# Osteoclast-stimulating factor 1 (ostf1) in Xenopus tropicalis

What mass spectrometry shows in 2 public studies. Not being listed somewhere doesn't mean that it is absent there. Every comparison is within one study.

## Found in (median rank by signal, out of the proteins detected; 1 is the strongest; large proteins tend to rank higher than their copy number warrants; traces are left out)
• toe tip; #1200 of 2300 (1 study)
• back skin; #1300 of 2100 (1 study)
• embryo; #1300 of 1900 (1 study)